# Candida albicans NADH-cytochrome b5 reductase 2 (MCR1)

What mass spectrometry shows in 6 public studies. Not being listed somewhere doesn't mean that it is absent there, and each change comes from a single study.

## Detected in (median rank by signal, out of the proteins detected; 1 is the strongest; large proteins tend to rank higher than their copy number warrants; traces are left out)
• cultured cells [no. 340 of 3600 (3 studies, 160 to 580)]
• bone marrow-derived macrophages (Mus musculus with Candida albicans) [no. 820 of 9300 (1 study)]

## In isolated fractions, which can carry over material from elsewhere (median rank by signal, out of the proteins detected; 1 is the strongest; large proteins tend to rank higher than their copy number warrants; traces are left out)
• cultured cells, mitochondria [no. 78 of 2000 (1 study)]
• biofilm, extracellular vesicles [no. 68 of 400 (1 study)]